# Sus scrofa EIF5 (Eukaryotic translation initiation factor 5)

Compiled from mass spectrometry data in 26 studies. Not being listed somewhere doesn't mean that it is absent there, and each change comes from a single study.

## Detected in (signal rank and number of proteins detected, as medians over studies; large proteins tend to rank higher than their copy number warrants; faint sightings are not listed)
* pancreas  no. 600 of 6500 (2 studies, 360 to 850)
* pancreatic ductal organoids  no. 710 of 8300 (1 study)
* endometrium  no. 810 of 5100 (1 study)
* IPEC-J2 cells  no. 520 of 2000 (1 study)
* cerebral cortex  no. 840 of 4600 (1 study)
* lung  no. 700 of 2800 (2 studies, 390 to 1000)
* duodenum  no. 820 of 3500 (1 study)
* fermented sausage (Sus scrofa with Lactococcus lactis)  no. 610 of 1900 (1 study)
* anterior pituitary cells  no. 1200 of 6400 (1 study)
* stomach pylorus  no. 840 of 3000 (1 study)
* ileum  no. 910 of 3300 (1 study)
* IPEC-J2 cells (Sus scrofa with Salmonella enterica)  no. 730 of 2100 (1 study)
* distal colon  no. 920 of 3200 (1 study)
* caudate nucleus  no. 1200 of 5100 (1 study)
* jejunum  no. 980 of 3500 (1 study)
* pituitary gland  no. 1300 of 6400 (1 study)
* cecum  no. 1000 of 3500 (1 study)
* jejunum (Sus scrofa domesticus with Porcine epidemic diarrhea virus)  no. 620 of 1300 (1 study)
* airway leukocytes  no. 900 of 2400 (1 study)
* jejunum  no. 670 of 1300 (1 study)
* proximal colon  no. 1100 of 3500 (1 study)
* stomach fundus  no. 940 of 2400 (1 study)
* liver  no. 1200 of 3700 (2 studies, 1100 to 1300)
* small intestine submucosa  no. 730 of 1300 (1 study)
* skeletal muscle  no. 1100 of 3000 (1 study)
* granulosa cells  no. 1200 of 3100 (1 study)
* heart left ventricle  no. 1300 of 3500 (1 study)
* lung  no. 1500 of 4200 (2 studies, 1200 to 1900)
* breast  no. 1100 of 2200 (1 study)
* lung lower lobe  no. 1400 of 3200 (1 study)
* lung upper lobe  no. 1400 of 2900 (1 study)
* kidney  no. 1500 of 3300 (1 study)
* vocal fold  no. 1100 of 1600 (1 study)
* peripheral blood mononuclear cells  no. 1500 of 2800 (1 study)
* heart  no. 1600 of 2400 (1 study)